Mus musculus Stambp, STAM-binding protein

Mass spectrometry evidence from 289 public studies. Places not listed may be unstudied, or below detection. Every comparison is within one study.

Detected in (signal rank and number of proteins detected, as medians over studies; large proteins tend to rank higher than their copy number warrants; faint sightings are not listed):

* mini-oocytes: #990 of 6000 (1 study)
* cortical GFP-negative cells: #1000 of 4700 (1 study)
* round spermatids: #1600 of 6100 (2 studies, 1200 to 1900)
* late 1-cell embryo: #1500 of 5200 (2 studies)
* late 2-cell embryo: #1500 of 5200 (2 studies, 1400 to 1600)
* podocytes: #1900 of 7400 (1 study)
* cancer-associated fibroblasts: #1600 of 5500 (1 study)
* full-grown oocytes: #1400 of 3800 (2 studies, 1200 to 1700)
* MII oocytes: #1700 of 5200 (2 studies, 1600 to 1800)
* embryonic cerebral cortex: #1800 of 6200 (2 studies, 1300 to 2400)
* peripheral nerve: #1300 of 2900 (1 study)
* lens fiber cells: #1200 of 2300 (1 study)
* cortical astrocytes: #2000 of 6500 (1 study)
* saliva: #1400 of 2700 (1 study)
* 3T3-L1 adipocytes: #1500 of 3000 (1 study)
* N9 microglia: #2100 of 6300 (1 study)
* hippocampal neurons: #2400 of 7300 (2 studies, 2300 to 2400)
* oocytes: #1700 of 3700 (3 studies, 1500 to 3000)
* Hepa 1-6 cells: #2600 of 7800 (1 study)
* spinal cord: #2200 of 5300 (2 studies, 1200 to 3200)
* nucleus pulposus: #2000 of 4300 (1 study)
* B16 cells: #2300 of 5600 (1 study)
* NSC-34 cells: #2500 of 6300 (1 study)
* Ba/F3 cells: #2400 of 5700 (1 study)
* colon epithelial cells: #2800 of 7300 (2 studies, 2100 to 3400)
* morula: #2200 of 4300 (2 studies, 2100 to 2300)
* gonadal white adipocytes: #2900 of 7600 (1 study)
* pancreas: #2900 of 7400 (2 studies, 2500 to 3300)
* pericytes: #2400 of 5000 (1 study)
* spermatocytes: #2900 of 7000 (1 study)
* pancreatic islets: #3100 of 8400 (3 studies, 2500 to 3600)
* testis: #2800 of 6600 (6 studies, 1400 to 5000)
* Paneth cells (Mus musculus with Salmonella enterica): #2300 of 4600 (1 study)
* heart left ventricle: #2500 of 5000 (1 study)
* cultured hippocampal neurons: #2400 of 4400 (1 study)
* glomerulus: #3000 of 7400 (2 studies, 2000 to 4100)
* bone marrow: #3100 of 7600 (2 studies, 1900 to 4300)
* kidney glomerulus: #3400 of 8800 (1 study)
* E0771 cells: #2800 of 6000 (1 study)
* small intestine: #2800 of 6000 (2 studies, 2000 to 3500)
* lung adenocarcinoma cells: #2700 of 5500 (1 study)
* primary neurons: #3500 of 9200 (1 study)
* B16-F10 cells: #3100 of 7400 (1 study)
* skeletal muscle: #3000 of 6600 (2 studies, 2200 to 3700)
* thoracic aorta: #3300 of 7900 (1 study)
* Paneth cells: #2500 of 4600 (1 study)
* calvarial osteoblasts: #2600 of 4800 (1 study)
* striatum: #3300 of 7800 (3 studies, 3300 to 4000)
* subcutaneous adipose tissue: #3500 of 8700 (1 study)
* visceral adipose tissue: #3600 of 8700 (1 study)
* Th2 cells: #3300 of 7200 (2 studies, 2700 to 3800)
* astrocytes: #3200 of 6800 (2 studies, 2600 to 3800)
* pancreatic cancer cells: #3300 of 7100 (1 study)
* microglia: #3100 of 6300 (7 studies, 1100 to 4400)
* distal colon: #3100 of 6000 (1 study)
* jejunum: #3500 of 7600 (2 studies, 3000 to 4000)
* cardiac outflow tract: #3100 of 6200 (1 study)
* brain: #3200 of 6600 (21 studies, middle half 3100 to 3800)
* small cell lung cancer cells: #3000 of 5700 (1 study)
* AML12 cells: #3100 of 5800 (2 studies, 2600 to 3500)
* bone marrow-derived macrophages: #3200 of 6300 (5 studies, 3200 to 4500)
* hepatoma cells: #3800 of 8600 (1 study)
* hippocampus: #3100 of 5800 (15 studies, middle half 2300 to 3700)
* tenocytes: #3200 of 6200 (1 study)
* intestine: #3000 of 5300 (2 studies, 1300 to 4700)
* cortical cultures (Mus musculus with Human alphaherpesvirus 1): #2600 of 4100 (1 study)
* sciatic nerve: #3000 of 5500 (6 studies, 1600 to 4500)
* blastocyst: #3000 of 5200 (2 studies, 2700 to 3200)
* cortical neurons: #3100 of 5500 (5 studies, 2600 to 3600)
* AML cells: #3100 of 5600 (1 study)
* mIMCD3 cells: #3100 of 5400 (1 study)
* left ventricle: #2900 of 4800 (1 study)
* cerebral cortex: #3500 of 6800 (7 studies, 3200 to 4600)
* muscle stem cells: #3500 of 6900 (1 study)
* ovary: #3500 of 6900 (2 studies, 3400 to 3500)
* cortical cultures: #2700 of 4200 (1 study)
* Neuro-2a cells: #3600 of 7200 (2 studies, 2600 to 4600)
* cortical neurons (Mus musculus with West Nile virus): #2900 of 4800 (1 study)
* proximal colon: #3300 of 5900 (1 study)
* cultured microglia: #3600 of 7000 (1 study)
* lung fibroblasts: #3600 of 7100 (1 study)
* liver: #3400 of 6400 (29 studies, middle half 3000 to 4100)
* bone marrow neutrophils: #2800 of 4200 (1 study)
* cerebellum: #3300 of 6000 (3 studies, 1800 to 4000)
* retina: #3400 of 6100 (3 studies, 2700 to 3600)
* glomeruli: #4200 of 9700 (1 study)
* right ventricle: #3000 of 4900 (1 study)
* iKras PDAC cells: #3100 of 5100 (1 study)
* hypothalamus: #3700 of 7100 (3 studies, 3700 to 4600)
* nucleus accumbens: #3200 of 5400 (1 study)
* blood progenitor cells: #4000 of 8300 (1 study)
* large intestine: #3800 of 7300 (1 study)
* preosteoclasts: #3300 of 5600 (1 study)
* neural retina: #3500 of 6200 (2 studies, 3300 to 3600)
* ileum: #3400 of 6100 (1 study)
* thalamus: #4100 of 8800 (1 study)
* CD8+ T cells: #3800 of 7100 (8 studies, middle half 3300 to 4400)
* CD4+ T cells: #3800 of 7100 (5 studies, 3400 to 5100)
* epididymal white adipose tissue: #3500 of 6200 (3 studies, 3300 to 4000)
* brown adipose tissue: #3700 of 7000 (2 studies, 2800 to 4700)
* corpus callosum: #3200 of 5100 (2 studies, 3000 to 3400)
* immortalized bone marrow-derived macrophages: #3300 of 5400 (2 studies, 2900 to 3700)
* NIH-3T3 cells: #3700 of 6800 (3 studies, 3000 to 4200)
* activated CD4+ T cells: #3100 of 4800 (1 study)
* lymph node T cells: #3800 of 7000 (1 study)
* macrophages: #3400 of 5500 (2 studies, 3000 to 3700)
* bEnd.3 cells: #3300 of 5300 (2 studies, 3200 to 3400)
* spinal cord stem cell cultures: #3200 of 4900 (1 study)
* C2C12 cells: #3900 of 7200 (1 study)
* T cells: #4000 of 7400 (1 study)
* dorsal root ganglion: #4100 of 7900 (3 studies, 3100 to 4400)
* prefrontal cortex: #3700 of 6300 (2 studies, 3400 to 3900)
* left atrium: #3400 of 5500 (1 study)
* cytotoxic T cells: #3800 of 6700 (4 studies, 2600 to 4500)
* paw skin: #3900 of 6900 (2 studies, 3600 to 4100)
* peritoneal macrophages: #3900 of 6800 (1 study)
* liver sinusoidal endothelial cells: #3800 of 6500 (1 study)
* ML-1 cells: #4000 of 7100 (1 study)
* neocortex: #3400 of 5100 (1 study)
* lung: #3900 of 6600 (10 studies, middle half 3100 to 3900)
* MIN6 cells: #4300 of 8300 (1 study)
* MutuDC cells: #3800 of 6400 (1 study)
* colon: #4500 of 8800 (3 studies, 3600 to 4800)
* spinal cord macrophages: #4300 of 8400 (1 study)
* spermatogonia: #4100 of 7300 (1 study)
* right atrium: #3500 of 5500 (2 studies, 3500 to 3600)
* heart: #3400 of 5200 (4 studies, 2800 to 4800)
* kidney: #4100 of 7400 (6 studies, 3000 to 5100)
* primary myoblasts: #3700 of 6000 (1 study)
* embryonic stem cells: #3700 of 5700 (1 study)
* BMA3.1A7 cells: #3600 of 5500 (1 study)
* subcutaneous white adipose tissue: #3800 of 6100 (3 studies, 3000 to 4700)
* midbrain: #3500 of 5100 (1 study)
* hepatocytes: #4300 of 7700 (2 studies, 3800 to 4900)
* γδT17 cells: #3900 of 6100 (1 study)
* gonadal adipose tissue: #4000 of 6400 (1 study)
* embryonic fibroblasts: #4200 of 6900 (10 studies, middle half 3400 to 4500)
* thymus: #4500 of 8000 (1 study)
* spleen: #4600 of 8100 (7 studies, 2900 to 5600)
* splenic red pulp macrophages: #4100 of 6400 (1 study)
* lung tumor: #3800 of 5500 (1 study)
* mast cells: #4200 of 6600 (1 study)
* activated B cells: #4500 of 7800 (2 studies, 4300 to 4700)
* BV-2 cells: #4300 of 7100 (2 studies, 4100 to 4500)
* cortex: #4200 of 6700 (1 study)
* LM3 cells: #3900 of 5800 (1 study)
* blood myeloid cells: #4000 of 6000 (1 study)
* stomach: #4500 of 7700 (3 studies, 3400 to 4700)
* IMG microglial cells: #4600 of 7700 (2 studies, 4200 to 5000)
* neuroblastoma tumor: #4800 of 8200 (2 studies, 4100 to 5500)
* RAW264.7 cells: #4200 of 6200 (1 study)
* adipose tissue: #4300 of 6500 (1 study)
* MH22a cells: #4300 of 6300 (1 study)
* hematopoietic progenitor cells: #4400 of 6600 (1 study)
* intestinal epithelial cells: #4800 of 7300 (1 study)
* somites: #4900 of 7500 (1 study)
* B cells: #4900 of 7500 (1 study)
* anterior presomitic mesoderm: #5100 of 7500 (1 study)
* posterior presomitic mesoderm: #5300 of 7800 (1 study)
* forebrain: #5300 of 7600 (1 study)

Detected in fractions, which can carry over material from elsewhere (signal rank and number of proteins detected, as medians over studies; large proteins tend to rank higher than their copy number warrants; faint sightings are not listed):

* brain endothelial cells, extracellular vesicles: #970 of 4900 (1 study)

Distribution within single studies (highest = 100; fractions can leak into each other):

* late 1-cell embryo 100, 4-cell embryo 99, late 2-cell embryo 97, MII oocytes 90, down to blastocyst 37
* microglia 100, cultured microglia 61, BV-2 cells 40
* fractions of 4T1 cells: small extracellular vesicles 100, large extracellular vesicles 29, blebbisomes 23, motile vesicles 21, down to 2800 g pellet 19

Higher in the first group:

* primary B cells from mouse lymph nodes, activated in culture | LPS + IL-4 stimulation vs naive | 1.8x (n=3)
* CD19+ B cells sorted from lymph nodes of adult C57BL/6 mice | LPS and IL-4 (24 h) vs naive | 1.7x (n=3)
* splenic CD23+ B cells from mice, purified and stimulated in vitro | TLR9 ligand added vs none, in wild-type B cells stimulated with anti-IgM and anti-CD40 | 2.1x (n=4)
* splenic CD23+ B cells from mice, purified and stimulated in vitro | TLR9 ligand added vs none, in Rock1 knockout B cells stimulated with anti-IgM and anti-CD40 | 2.1x (n=4)
* B cells purified from lymph nodes of adult C57BL/6 mice | anti-CD40 (40 h) vs naive | 2.1x (n=3)
* B cells purified from lymph nodes of adult C57BL/6 mice | anti-CD40 + IL-4 (40 h) vs naive | 2.7x (n=3)
* B cells purified from lymph nodes of adult C57BL/6 mice | anti-IgM (40 h) vs naive | 2.9x (n=3)
* B cells purified from lymph nodes of adult C57BL/6 mice | anti-IgM + anti-CD40 (40 h) vs naive | 2.5x (n=3); this study has 2 more such comparisons
* primary CD4+ T cells from mice transduced with an empty vector | CD3/CD28 activation for 48 h vs non-stimulated, empty vector | 1.7x (n=4)
* kidney of adult male C57Bl6 mice | 30% caloric restriction vs ad libitum feeding, both with vehicle | quantified only in restriction + vehicle (n=5)
* oocyte-like cells (mini-oocytes) induced in culture from mouse embryonic stem cells vs fully grown oocytes collected from ovaries of mice | 8F mini-oocytes (day 21) vs in vivo fully grown oocytes | 1.6x (n=3)
* mouse NIH-3T3 fibroblasts | valinomycin vs vehicle | quantified only in Valinomycin (n=3)
* oocytes isolated from mouse ovaries | postnatal day 5 vs day 2 | 2.4x (n=6)
* right ventricle of mice | Pkp2 conditional knockout vs control | 1.4x (n=5)
* sorted male germ cells from mouse testis | early pachytene vs zygotene spermatocytes | 1.5x (n=3)
* testes of adult mice | Mov10l1 conditional knockout vs littermate control | 3.4x (n=5)

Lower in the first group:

* 3T3-L1 adipocytes differentiated in culture | Lactobacillus reuteri lysate vs untreated, day 2 of differentiation | 1.6x (n=4)
* EpCAM+ colonic epithelial cells sorted from distal colon of C57BL/6 mice | wild-type C. rodentium-attached cells (6 dpi) vs uninfected | 1.9x (n=3)
* EpCAM+ colonic epithelial cells sorted from distal colon of C57BL/6 mice | CRM12 C. rodentium-attached cells (6 dpi) vs uninfected | 1.6x (n=3)
* EpCAM+ colonic epithelial cells sorted from distal colon of C57BL/6 mice | C. rodentium-attached vs non-attached cells, CRM12 infection at 6 dpi | 1.4x (n=3)
* distal colon of mice | treated vs untreated | 2.2x (n=8)
* mouse embryonic fibroblasts and early iPSC colonies during reprogramming with Yamanaka factors | CYLD-deficient vs wild-type, day 3 of reprogramming | 1.6x (n=3)
* mouse embryonic fibroblasts and early iPSC colonies during reprogramming with Yamanaka factors | CYLD-deficient vs wild-type, day 4 of reprogramming | 1.8x (n=3)
* immortalized bone-marrow-derived macrophages from mice | Pam3CSK4 priming then transfected Kdo2-lipid A vs untreated | 1.8x (n=3)
* sorted male germ cells from mouse testis | zygotene vs leptotene spermatocytes | 1.7x (n=3)
* testis of six-week-old male C57 mice | NHWD870 (4 mg/kg, 3 weeks) vs untreated | 1.4x (n=3)

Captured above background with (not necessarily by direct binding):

* anti-CHD1 pull-downs of crosslinked chromatin from mouse prostate adenocarcinoma epithelial cells vs anti-IgG pull-downs of crosslinked chromatin from mouse prostate adenocarcinoma epithelial cells | CHD1 antibody pull-down vs IgG control pull-down | quantified only in CHD1 RIME (n=2)

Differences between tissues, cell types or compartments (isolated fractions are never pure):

* extracellular vesicles from mouse 4T1 breast cancer cells | MoVes vs small EVs | 4x lower (n=3)
* Mus musculus | isolated brain endothelial cells vs full brain tissue | 1.9x lower (n=4)
* Mus musculus | GFP-positive interneurons vs GFP-negative cells, both sham | 2.5x lower (n=6)
* Mus musculus | kidney vs brain | 1.3x lower (n=2)
* Mus musculus nuclear extract | kidney vs liver, ZT7 | 1.5x lower (n=3)
* mouse neural stem cells | nucleus vs cytosol | 7.2x lower (n=4)
* Mus musculus | pDC vs cDC1 | 2x higher (n=4)
* Mus musculus | pDC vs cDC2 | 1.6x higher (n=4)
* Mus musculus T-cell blasts | TIS vs parental cell lysate | 5.5x higher (n=3)
* Mus musculus T-cell blasts | exosomes vs parental cell lysate | 6.7x higher (n=3)
* Mus musculus T-cell blasts | TIS vs parental cell lysate | 9.7x higher (n=3)
* Mus musculus T-cell blasts | exosomes vs parental cell lysate | 4.8x higher (n=3)

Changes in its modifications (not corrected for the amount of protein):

* S2 phosphorylation (Q9CQ26): mouse Ba/F3 pro-B cells expressing JAK2 V617F | MEK inhibitor vs DMSO | 4x lower (n=4)